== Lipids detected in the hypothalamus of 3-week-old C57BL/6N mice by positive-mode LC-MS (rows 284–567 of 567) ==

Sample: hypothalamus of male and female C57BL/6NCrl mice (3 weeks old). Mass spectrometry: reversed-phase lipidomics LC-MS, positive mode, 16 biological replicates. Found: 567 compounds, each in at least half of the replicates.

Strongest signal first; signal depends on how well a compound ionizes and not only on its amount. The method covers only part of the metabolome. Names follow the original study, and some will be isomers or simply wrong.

{"Rank": 284, "Molecule": "CAR 14:0", "Detected in": "16/16"}
{"Rank": 285, "Molecule": "SM 42:0;O3", "Detected in": "16/16"}
{"Rank": 286, "Molecule": "PC O-36:6 or PC P-36:5", "Detected in": "16/16"}
{"Rank": 287, "Molecule": "TG 16:0_18:1_22:5", "Detected in": "16/16"}
{"Rank": 288, "Molecule": "Sphinganine", "Detected in": "16/16"}
{"Rank": 289, "Molecule": "DG 16:0_18:0", "Detected in": "16/16"}
{"Rank": 290, "Molecule": "PC 39:2", "Detected in": "16/16"}
{"Rank": 291, "Molecule": "PC 44:7", "Detected in": "16/16"}
{"Rank": 292, "Molecule": "TG 16:0_18:2_22:6", "Detected in": "16/16"}
{"Rank": 293, "Molecule": "PE 44:11", "Detected in": "16/16"}
{"Rank": 294, "Molecule": "TG 18:1_18:1_18:2", "Detected in": "16/16"}
{"Rank": 295, "Molecule": "HexCer 18:1;O2/26:0", "Detected in": "16/16"}
{"Rank": 296, "Molecule": "PC 44:9", "Detected in": "16/16"}
{"Rank": 297, "Molecule": "LPE 16:0", "Detected in": "16/16"}
{"Rank": 298, "Molecule": "PC 31:1", "Detected in": "16/16"}
{"Rank": 299, "Molecule": "PC 44:2", "Detected in": "16/16"}
{"Rank": 300, "Molecule": "LPC 22:6", "Detected in": "16/16"}
{"Rank": 301, "Molecule": "SHexCer 18:1;O2/24:1;O", "Detected in": "16/16"}
{"Rank": 302, "Molecule": "PC 26:1_20:4", "Detected in": "16/16"}
{"Rank": 303, "Molecule": "TG 16:0_18:1_22:4", "Detected in": "16/16"}
{"Rank": 304, "Molecule": "Cer 18:2;O2/24:1", "Detected in": "16/16"}
{"Rank": 305, "Molecule": "PE 42:5", "Detected in": "16/16"}
{"Rank": 306, "Molecule": "SM 39:1;O2", "Detected in": "16/16"}
{"Rank": 307, "Molecule": "PS 38:3", "Detected in": "16/16"}
{"Rank": 308, "Molecule": "DG 18:1_20:1", "Detected in": "16/16"}
{"Rank": 309, "Molecule": "PC 40:4", "Detected in": "16/16"}
{"Rank": 310, "Molecule": "DG 18:0_22:4", "Detected in": "16/16"}
{"Rank": 311, "Molecule": "DG 24:0_18:1", "Detected in": "16/16"}
{"Rank": 312, "Molecule": "PS 42:4", "Detected in": "16/16"}
{"Rank": 313, "Molecule": "PC 54:5", "Detected in": "16/16"}
{"Rank": 314, "Molecule": "PI 40:4", "Detected in": "16/16"}
{"Rank": 315, "Molecule": "PC O-35:7 or PC P-35:6", "Detected in": "16/16"}
{"Rank": 316, "Molecule": "TG 16:0_22:4_22:6", "Detected in": "16/16"}
{"Rank": 317, "Molecule": "Sphingosine 20:1", "Detected in": "16/16"}
{"Rank": 318, "Molecule": "PI-Cer d35:0;O", "Detected in": "16/16"}
{"Rank": 319, "Molecule": "SM 34:1;O3", "Detected in": "16/16"}
{"Rank": 320, "Molecule": "CE 22:6", "Detected in": "16/16"}
{"Rank": 321, "Molecule": "DG 22:0_18:1", "Detected in": "16/16"}
{"Rank": 322, "Molecule": "LPE 18:1", "Detected in": "16/16"}
{"Rank": 323, "Molecule": "TG 18:1_20:4_22:6", "Detected in": "16/16"}
{"Rank": 324, "Molecule": "PC 15:0_18:2", "Detected in": "16/16"}
{"Rank": 325, "Molecule": "PS 44:9", "Detected in": "16/16"}
{"Rank": 326, "Molecule": "DG 18:1_18:2", "Detected in": "16/16"}
{"Rank": 327, "Molecule": "PC 15:0_20:4", "Detected in": "16/16"}
{"Rank": 328, "Molecule": "SM 32:1;O2", "Detected in": "16/16"}
{"Rank": 329, "Molecule": "TG 16:0_18:0_20:0", "Detected in": "16/16"}
{"Rank": 330, "Molecule": "PC 16:0_9:0;CHO", "Detected in": "16/16"}
{"Rank": 331, "Molecule": "SM 42:4;O2", "Detected in": "16/16"}
{"Rank": 332, "Molecule": "TG 18:0_22:6_22:6", "Detected in": "16/16"}
{"Rank": 333, "Molecule": "TG 18:1_18:2_22:6", "Detected in": "16/16"}
{"Rank": 334, "Molecule": "PE O-32:0", "Detected in": "16/16"}
{"Rank": 335, "Molecule": "PE 36:0", "Detected in": "16/16"}
{"Rank": 336, "Molecule": "PC 52:5", "Detected in": "16/16"}
{"Rank": 337, "Molecule": "PC 52:4", "Detected in": "16/16"}
{"Rank": 338, "Molecule": "Cer 37:1;O2", "Detected in": "16/16"}
{"Rank": 339, "Molecule": "CE 20:4", "Detected in": "16/16"}
{"Rank": 340, "Molecule": "LPC 20:1", "Detected in": "16/16"}
{"Rank": 341, "Molecule": "PC O-42:6 or PC P-42:5", "Detected in": "16/16"}
{"Rank": 342, "Molecule": "Cer 18:1;O2/21:0", "Detected in": "16/16"}
{"Rank": 343, "Molecule": "TG 16:0_18:1_22:3", "Detected in": "16/16"}
{"Rank": 344, "Molecule": "TG 18:0_18:1_20:3", "Detected in": "16/16"}
{"Rank": 345, "Molecule": "PS 42:2", "Detected in": "16/16"}
{"Rank": 346, "Molecule": "TG 16:0_18:2_20:5", "Detected in": "16/16"}
{"Rank": 347, "Molecule": "DG 16:0_18:2", "Detected in": "16/16"}
{"Rank": 348, "Molecule": "PC 37:5", "Detected in": "16/16"}
{"Rank": 349, "Molecule": "PC O-55:6 or PC P-55:5", "Detected in": "16/16"}
{"Rank": 350, "Molecule": "DG 16:0_22:4", "Detected in": "16/16"}
{"Rank": 351, "Molecule": "TG 14:0_16:0_18:2", "Detected in": "16/16"}
{"Rank": 352, "Molecule": "PC 29:0", "Detected in": "16/16"}
{"Rank": 353, "Molecule": "HexCer 18:0;O2/24:0", "Detected in": "16/16"}
{"Rank": 354, "Molecule": "PI 38:3", "Detected in": "16/16"}
{"Rank": 355, "Molecule": "PE 37:1", "Detected in": "16/16"}
{"Rank": 356, "Molecule": "PE O-39:1 or PE P-39:0", "Detected in": "16/16"}
{"Rank": 357, "Molecule": "PC 52:6", "Detected in": "16/16"}
{"Rank": 358, "Molecule": "PC 37:6", "Detected in": "16/16"}
{"Rank": 359, "Molecule": "LPC 24:0", "Detected in": "16/16"}
{"Rank": 360, "Molecule": "TG 18:0_18:1_22:4", "Detected in": "16/16"}
{"Rank": 361, "Molecule": "PS 42:1", "Detected in": "16/16"}
{"Rank": 362, "Molecule": "TG 18:0_18:0_22:6", "Detected in": "16/16"}
{"Rank": 363, "Molecule": "SHexCer 18:1;O2/22:1", "Detected in": "16/16"}
{"Rank": 364, "Molecule": "PC 44:1", "Detected in": "16/16"}
{"Rank": 365, "Molecule": "SHexCer 18:1;O2/24:2", "Detected in": "14/16"}
{"Rank": 366, "Molecule": "PE O-38:5 or PE P-38:4", "Detected in": "12/16"}
{"Rank": 367, "Molecule": "PC 41:7", "Detected in": "16/16"}
{"Rank": 368, "Molecule": "PC 56:9", "Detected in": "16/16"}
{"Rank": 369, "Molecule": "PC 56:10", "Detected in": "16/16"}
{"Rank": 370, "Molecule": "LPE 17:0", "Detected in": "16/16"}
{"Rank": 371, "Molecule": "PS 42:6", "Detected in": "16/16"}
{"Rank": 372, "Molecule": "PE 41:7", "Detected in": "16/16"}
{"Rank": 373, "Molecule": "TG 46:1", "Detected in": "16/16"}
{"Rank": 374, "Molecule": "SHexCer 18:1;O2/20:0;O", "Detected in": "16/16"}
{"Rank": 375, "Molecule": "TG 16:0_18:2_18:2", "Detected in": "16/16"}
{"Rank": 376, "Molecule": "PC 54:7", "Detected in": "16/16"}
{"Rank": 377, "Molecule": "PC O-38:0", "Detected in": "16/16"}
{"Rank": 378, "Molecule": "DG 18:1_22:1", "Detected in": "16/16"}
{"Rank": 379, "Molecule": "DG 18:1_24:1", "Detected in": "16/16"}
{"Rank": 380, "Molecule": "TG 18:0_18:1_20:1", "Detected in": "16/16"}
{"Rank": 381, "Molecule": "TG 18:1_18:2_18:2", "Detected in": "16/16"}
{"Rank": 382, "Molecule": "PE P-18:1_24:1 or PE O-18:2_24:1", "Detected in": "16/16"}
{"Rank": 383, "Molecule": "DG 16:0_20:3", "Detected in": "16/16"}
{"Rank": 384, "Molecule": "PS 34:2", "Detected in": "16/16"}
{"Rank": 385, "Molecule": "LPE O-16:1 or LPE P-16:0", "Detected in": "16/16"}
{"Rank": 386, "Molecule": "PC O-42:4 or PC P-42:3", "Detected in": "16/16"}
{"Rank": 387, "Molecule": "SHexCer d36:2", "Detected in": "16/16"}
{"Rank": 388, "Molecule": "PE P-18:0_22:0 or PE O-18:1_22:0", "Detected in": "16/16"}
{"Rank": 389, "Molecule": "LPE O-18:2", "Detected in": "16/16"}
{"Rank": 390, "Molecule": "SM 43:1;O2", "Detected in": "16/16"}
{"Rank": 391, "Molecule": "TG 47:0", "Detected in": "16/16"}
{"Rank": 392, "Molecule": "TG 16:0_18:1_22:0", "Detected in": "16/16"}
{"Rank": 393, "Molecule": "PS 36:3", "Detected in": "16/16"}
{"Rank": 394, "Molecule": "PC 32:3", "Detected in": "16/16"}
{"Rank": 395, "Molecule": "TG 18:1_18:1_22:4", "Detected in": "16/16"}
{"Rank": 396, "Molecule": "TG 49:1", "Detected in": "16/16"}
{"Rank": 397, "Molecule": "TG 14:0_16:0_22:6", "Detected in": "16/16"}
{"Rank": 398, "Molecule": "PE 36:5", "Detected in": "16/16"}
{"Rank": 399, "Molecule": "DG 18:1_22:4", "Detected in": "16/16"}
{"Rank": 400, "Molecule": "PC 17:1_18:2", "Detected in": "16/16"}
{"Rank": 401, "Molecule": "DG 20:1_20:4", "Detected in": "16/16"}
{"Rank": 402, "Molecule": "TG 16:0_18:2_20:4", "Detected in": "16/16"}
{"Rank": 403, "Molecule": "PC 43:5", "Detected in": "16/16"}
{"Rank": 404, "Molecule": "LPC 20:0", "Detected in": "16/16"}
{"Rank": 405, "Molecule": "TG 44:0", "Detected in": "16/16"}
{"Rank": 406, "Molecule": "HexCer 17:1;O3/24:0;O", "Detected in": "16/16"}
{"Rank": 407, "Molecule": "PC 58:12", "Detected in": "16/16"}
{"Rank": 408, "Molecule": "LPC 18:2", "Detected in": "16/16"}
{"Rank": 409, "Molecule": "DG 20:0_20:4", "Detected in": "16/16"}
{"Rank": 410, "Molecule": "TG 52:5", "Detected in": "16/16"}
{"Rank": 411, "Molecule": "SHexCer 18:0;O2/24:1", "Detected in": "16/16"}
{"Rank": 412, "Molecule": "SM 33:1;O2", "Detected in": "16/16"}
{"Rank": 413, "Molecule": "SM 41:2;O2", "Detected in": "16/16"}
{"Rank": 414, "Molecule": "LPC 17:0", "Detected in": "16/16"}
{"Rank": 415, "Molecule": "SHexCer 18:0;O2/24:0", "Detected in": "16/16"}
{"Rank": 416, "Molecule": "PE 38:7", "Detected in": "16/16"}
{"Rank": 417, "Molecule": "PC 44:6", "Detected in": "16/16"}
{"Rank": 418, "Molecule": "SHexCer 18:1;O2/16:0", "Detected in": "16/16"}
{"Rank": 419, "Molecule": "PI-Cer d40:0;O", "Detected in": "16/16"}
{"Rank": 420, "Molecule": "CAR 20:1", "Detected in": "16/16"}
{"Rank": 421, "Molecule": "LPC 16:1", "Detected in": "16/16"}
{"Rank": 422, "Molecule": "PC 58:11", "Detected in": "16/16"}
{"Rank": 423, "Molecule": "DG 32:1", "Detected in": "16/16"}
{"Rank": 424, "Molecule": "PC 50:4", "Detected in": "16/16"}
{"Rank": 425, "Molecule": "PC 35:4", "Detected in": "16/16"}
{"Rank": 426, "Molecule": "TG 18:1_18:1_22:0", "Detected in": "16/16"}
{"Rank": 427, "Molecule": "PC 39:7", "Detected in": "16/16"}
{"Rank": 428, "Molecule": "PC 43:1", "Detected in": "16/16"}
{"Rank": 429, "Molecule": "PI-Cer d38:4;O", "Detected in": "16/16"}
{"Rank": 430, "Molecule": "TG 18:1_22:6_22:6", "Detected in": "16/16"}
{"Rank": 431, "Molecule": "TG 56:0", "Detected in": "16/16"}
{"Rank": 432, "Molecule": "Hex2Cer 18:1;O2/18:0", "Detected in": "14/16"}
{"Rank": 433, "Molecule": "BMP 18:1_22:6", "Detected in": "16/16"}
{"Rank": 434, "Molecule": "PC 58:10", "Detected in": "16/16"}
{"Rank": 435, "Molecule": "TG 58:1", "Detected in": "16/16"}
{"Rank": 436, "Molecule": "LPC 22:0", "Detected in": "16/16"}
{"Rank": 437, "Molecule": "HexCer d44:2", "Detected in": "16/16"}
{"Rank": 438, "Molecule": "PC O-38:6 or PC P-38:5", "Detected in": "16/16"}
{"Rank": 439, "Molecule": "TG 15:0_16:0_18:2", "Detected in": "16/16"}
{"Rank": 440, "Molecule": "PC 22:0_20:3", "Detected in": "16/16"}
{"Rank": 441, "Molecule": "PS 39:6", "Detected in": "16/16"}
{"Rank": 442, "Molecule": "TG 50:3", "Detected in": "16/16"}
{"Rank": 443, "Molecule": "TG 18:1_18:2_18:3", "Detected in": "16/16"}
{"Rank": 444, "Molecule": "PC P-36:5 or PC O-36:6", "Detected in": "16/16"}
{"Rank": 445, "Molecule": "TG 46:2", "Detected in": "16/16"}
{"Rank": 446, "Molecule": "Cer 18:1;O2/22:0", "Detected in": "16/16"}
{"Rank": 447, "Molecule": "TG 16:0_17:0_18:0", "Detected in": "16/16"}
{"Rank": 448, "Molecule": "PC O-29:6 or PC P-29:5", "Detected in": "16/16"}
{"Rank": 449, "Molecule": "TG 18:1_18:1_24:0", "Detected in": "16/16"}
{"Rank": 450, "Molecule": "TG 16:0_22:5_22:6", "Detected in": "16/16"}
{"Rank": 451, "Molecule": "TG 48:6", "Detected in": "16/16"}
{"Rank": 452, "Molecule": "LPC 22:4", "Detected in": "16/16"}
{"Rank": 453, "Molecule": "PC 37:3", "Detected in": "16/16"}
{"Rank": 454, "Molecule": "CAR 20:0", "Detected in": "16/16"}
{"Rank": 455, "Molecule": "TG 16:0_17:1_18:1", "Detected in": "16/16"}
{"Rank": 456, "Molecule": "TG 36:0", "Detected in": "16/16"}
{"Rank": 457, "Molecule": "PC 41:5", "Detected in": "16/16"}
{"Rank": 458, "Molecule": "PC 46:4", "Detected in": "16/16"}
{"Rank": 459, "Molecule": "CAR 22:6", "Detected in": "16/16"}
{"Rank": 460, "Molecule": "HexCer d46:4", "Detected in": "16/16"}
{"Rank": 461, "Molecule": "PC P-40:7 or PC O-40:8", "Detected in": "14/16"}
{"Rank": 462, "Molecule": "TG 44:1", "Detected in": "16/16"}
{"Rank": 463, "Molecule": "TG 56:7", "Detected in": "16/16"}
{"Rank": 464, "Molecule": "Cer 18:2;O2/21:0", "Detected in": "16/16"}
{"Rank": 465, "Molecule": "PI 36:2", "Detected in": "15/16"}
{"Rank": 466, "Molecule": "CL 34:1_36:2", "Detected in": "16/16"}
{"Rank": 467, "Molecule": "PC 56:6", "Detected in": "16/16"}
{"Rank": 468, "Molecule": "PC 56:7", "Detected in": "16/16"}
{"Rank": 469, "Molecule": "LPC O-16:1", "Detected in": "16/16"}
{"Rank": 470, "Molecule": "PC 43:4", "Detected in": "16/16"}
{"Rank": 471, "Molecule": "CAR 12:0", "Detected in": "16/16"}
{"Rank": 472, "Molecule": "CAR 18:2", "Detected in": "16/16"}
{"Rank": 473, "Molecule": "CAR 22:4", "Detected in": "16/16"}
{"Rank": 474, "Molecule": "TG 50:4", "Detected in": "16/16"}
{"Rank": 475, "Molecule": "DG 17:0_18:1", "Detected in": "16/16"}
{"Rank": 476, "Molecule": "LPC 20:2", "Detected in": "16/16"}
{"Rank": 477, "Molecule": "PC 44:3", "Detected in": "16/16"}
{"Rank": 478, "Molecule": "LPC 14:0", "Detected in": "16/16"}
{"Rank": 479, "Molecule": "TG 16:0_17:0_18:1", "Detected in": "16/16"}
{"Rank": 480, "Molecule": "PS 24:0_18:1", "Detected in": "16/16"}
{"Rank": 481, "Molecule": "TG 18:1_18:2_22:0", "Detected in": "16/16"}
{"Rank": 482, "Molecule": "PC 46:12", "Detected in": "16/16"}
{"Rank": 483, "Molecule": "DG 17:0_20:4", "Detected in": "16/16"}
{"Rank": 484, "Molecule": "BMP 20:4_20:4", "Detected in": "16/16"}
{"Rank": 485, "Molecule": "TG 18:1_18:2_24:0", "Detected in": "16/16"}
{"Rank": 486, "Molecule": "TG 40:0", "Detected in": "16/16"}
{"Rank": 487, "Molecule": "CAR 15:2", "Detected in": "16/16"}
{"Rank": 488, "Molecule": "Sphinganine 20:0", "Detected in": "16/16"}
{"Rank": 489, "Molecule": "PC O-40:11 or PC P-40:10", "Detected in": "16/16"}
{"Rank": 490, "Molecule": "LPC 19:0", "Detected in": "16/16"}
{"Rank": 491, "Molecule": "PI 30:0", "Detected in": "16/16"}
{"Rank": 492, "Molecule": "CAR 14:1", "Detected in": "16/16"}
{"Rank": 493, "Molecule": "TG 42:0", "Detected in": "16/16"}
{"Rank": 494, "Molecule": "DG 18:2_20:4", "Detected in": "15/16"}
{"Rank": 495, "Molecule": "Cer 18:0;O2/23:0", "Detected in": "16/16"}
{"Rank": 496, "Molecule": "TG 14:0_15:0_16:0", "Detected in": "16/16"}
{"Rank": 497, "Molecule": "TG 48:3", "Detected in": "16/16"}
{"Rank": 498, "Molecule": "Cer 18:1;O2/24:3", "Detected in": "12/16"}
{"Rank": 499, "Molecule": "PC O-27:6 or PC P-27:5", "Detected in": "16/16"}
{"Rank": 500, "Molecule": "TG 51:3", "Detected in": "16/16"}
{"Rank": 501, "Molecule": "SM 30:1;O2", "Detected in": "16/16"}
{"Rank": 502, "Molecule": "LPC 22:1", "Detected in": "16/16"}
{"Rank": 503, "Molecule": "LPC 24:1", "Detected in": "16/16"}
{"Rank": 504, "Molecule": "LPC P-16:0 or LPC O-16:1", "Detected in": "16/16"}
{"Rank": 505, "Molecule": "PE 23:1", "Detected in": "16/16"}
{"Rank": 506, "Molecule": "Cer 18:1;O2/26:0", "Detected in": "16/16"}
{"Rank": 507, "Molecule": "PI 36:5", "Detected in": "16/16"}
{"Rank": 508, "Molecule": "LPC O-18:1", "Detected in": "16/16"}
{"Rank": 509, "Molecule": "TG 53:1", "Detected in": "16/16"}
{"Rank": 510, "Molecule": "PC O-30:6 or PC P-30:5", "Detected in": "16/16"}
{"Rank": 511, "Molecule": "PC 60:12", "Detected in": "16/16"}
{"Rank": 512, "Molecule": "PC O-31:6 or PC P-31:5", "Detected in": "16/16"}
{"Rank": 513, "Molecule": "DG 18:1_26:1", "Detected in": "16/16"}
{"Rank": 514, "Molecule": "PC 46:7", "Detected in": "16/16"}
{"Rank": 515, "Molecule": "LPC 20:3/0:0", "Detected in": "16/16"}
{"Rank": 516, "Molecule": "CAR 17:0", "Detected in": "16/16"}
{"Rank": 517, "Molecule": "TG 54:4", "Detected in": "16/16"}
{"Rank": 518, "Molecule": "LPE 20:3", "Detected in": "16/16"}
{"Rank": 519, "Molecule": "PC O-40:8 or PC P-40:7", "Detected in": "10/16"}
{"Rank": 520, "Molecule": "LPC O-18:0", "Detected in": "16/16"}
{"Rank": 521, "Molecule": "TG 56:5", "Detected in": "15/16"}
{"Rank": 522, "Molecule": "TG 56:4", "Detected in": "16/16"}
{"Rank": 523, "Molecule": "Cer 18:2;O2/24:0", "Detected in": "16/16"}
{"Rank": 524, "Molecule": "LPC 15:0", "Detected in": "16/16"}
{"Rank": 525, "Molecule": "TG 17:1_18:1_18:2", "Detected in": "16/16"}
{"Rank": 526, "Molecule": "PC O-43:8 or PC P-43:7", "Detected in": "16/16"}
{"Rank": 527, "Molecule": "LPC O-22:1 or LPC P-22:0", "Detected in": "16/16"}
{"Rank": 528, "Molecule": "PC 46:2", "Detected in": "16/16"}
{"Rank": 529, "Molecule": "TG 17:0_18:1_18:1", "Detected in": "16/16"}
{"Rank": 530, "Molecule": "TG 56:3", "Detected in": "16/16"}
{"Rank": 531, "Molecule": "LPE 24:4", "Detected in": "16/16"}
{"Rank": 532, "Molecule": "TG 38:0", "Detected in": "16/16"}
{"Rank": 533, "Molecule": "PC O-30:7 or PC P-30:6", "Detected in": "16/16"}
{"Rank": 534, "Molecule": "TG 44:2", "Detected in": "13/16"}
{"Rank": 535, "Molecule": "PC 40:8", "Detected in": "13/16"}
{"Rank": 536, "Molecule": "LPC 26:0", "Detected in": "16/16"}
{"Rank": 537, "Molecule": "LPE 26:6", "Detected in": "16/16"}
{"Rank": 538, "Molecule": "CAR 8:1", "Detected in": "16/16"}
{"Rank": 539, "Molecule": "LPE O-27:6 or LPE P-27:5", "Detected in": "16/16"}
{"Rank": 540, "Molecule": "PC O-44:5 or PC P-44:4", "Detected in": "16/16"}
{"Rank": 541, "Molecule": "TG 15:0_16:1_18:2", "Detected in": "13/16"}
{"Rank": 542, "Molecule": "PC 43:6", "Detected in": "13/16"}
{"Rank": 543, "Molecule": "DG 18:2_18:2", "Detected in": "11/16"}
{"Rank": 544, "Molecule": "LPC 26:1", "Detected in": "16/16"}
{"Rank": 545, "Molecule": "LPE 24:5", "Detected in": "16/16"}
{"Rank": 546, "Molecule": "TG 17:0_18:1_18:2", "Detected in": "15/16"}
{"Rank": 547, "Molecule": "SM 36:3;O2", "Detected in": "16/16"}
{"Rank": 548, "Molecule": "TG 42:1", "Detected in": "13/16"}
{"Rank": 549, "Molecule": "PC O-36:9 or PC P-36:8", "Detected in": "14/16"}
{"Rank": 550, "Molecule": "TG 18:2_20:4_20:4", "Detected in": "15/16"}
{"Rank": 551, "Molecule": "CAR 10:0", "Detected in": "16/16"}
{"Rank": 552, "Molecule": "LPE 21:0", "Detected in": "16/16"}
{"Rank": 553, "Molecule": "PC 35:3", "Detected in": "16/16"}
{"Rank": 554, "Molecule": "PC O-32:6 or PC P-32:5", "Detected in": "14/16"}
{"Rank": 555, "Molecule": "PC 39:0", "Detected in": "16/16"}
{"Rank": 556, "Molecule": "TG 18:2_20:4_20:5", "Detected in": "16/16"}
{"Rank": 557, "Molecule": "CAR 10:1", "Detected in": "16/16"}
{"Rank": 558, "Molecule": "TG 46:3", "Detected in": "9/16"}
{"Rank": 559, "Molecule": "LPE 18:2", "Detected in": "15/16"}
{"Rank": 560, "Molecule": "LPC 22:5", "Detected in": "16/16"}
{"Rank": 561, "Molecule": "TG 10:0_18:1_18:2", "Detected in": "16/16"}
{"Rank": 562, "Molecule": "LPC 17:1", "Detected in": "13/16"}
{"Rank": 563, "Molecule": "TG 58:4", "Detected in": "9/16"}
{"Rank": 564, "Molecule": "Sphinganine 24:0", "Detected in": "8/16"}
{"Rank": 565, "Molecule": "Sphinganine 25:0", "Detected in": "9/16"}
{"Rank": 566, "Molecule": "TG 56:9", "Detected in": "16/16"}
{"Rank": 567, "Molecule": "LPC O-24:0", "Detected in": "16/16"}